Title: Hbe2, Epsilon 2 globin in Rattus norvegicus

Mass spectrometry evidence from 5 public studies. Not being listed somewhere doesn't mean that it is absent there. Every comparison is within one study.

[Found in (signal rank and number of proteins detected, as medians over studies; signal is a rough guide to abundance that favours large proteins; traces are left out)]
- lung; #910 of 7600 (2 studies, 770 to 1000)
- blood; #560 of 1400 (1 study)
- spinal cord; #3800 of 7100 (1 study)
- frontal cortex; #3800 of 6700 (1 study)

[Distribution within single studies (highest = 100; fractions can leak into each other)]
- lung 100

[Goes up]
- lung tissue of rats; 3 h after oleic acid vs before treatment: 2.2× (n=3)